**BT_2663 – Tetratricopeptide repeat family protein in Bacteroides thetaiotaomicron**

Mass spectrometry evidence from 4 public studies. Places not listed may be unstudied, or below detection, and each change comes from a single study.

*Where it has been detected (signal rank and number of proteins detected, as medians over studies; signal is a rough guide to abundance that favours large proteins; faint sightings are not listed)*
cultured cells (Bacteroides thetaiotaomicron with Agathobacter rectalis) | no. 540 of 2000 (1 study)
cultured cells | no. 840 of 2000 (3 studies, 640 to 1400)

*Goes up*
co-culture with Agathobacter rectalis vs mono-culture — Bacteroides thetaiotaomicron grown anaerobically in mGAM medium — 1.8x (n=4)
glucose-6-phosphate dehydrogenase (BT1221) deletion vs wild type — outer membrane vesicles from cultures of Bacteroides thetaiotaomicron VPI-5482 — 4.5x (n=5)

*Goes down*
ppGpp0 in rokA deletion vs rokA deletion alone — whole cells of Bacteroides thetaiotaomicron VPI-5482 — 1.7x (n=5)